Aminotransferase-class III (BCAM0190), Burkholderia cenocepacia

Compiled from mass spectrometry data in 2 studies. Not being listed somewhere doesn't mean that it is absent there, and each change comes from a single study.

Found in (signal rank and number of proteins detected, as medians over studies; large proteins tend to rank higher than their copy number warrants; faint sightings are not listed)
• cultured cells [no. 560 of 2200 (2 studies, 320 to 800)]

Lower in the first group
• Burkholderia cenocepacia K56-2 whole cells grown in LB; pglL deletion vs wild type: 2.3x (n=5)
• Burkholderia cenocepacia K56-2 whole cells grown in LB; OGC deletion vs wild type: 2.6x (n=5)
• Burkholderia cenocepacia K56-2 whole cells grown in LB; pglL and OGC double deletion vs wild type: 1.9x (n=5)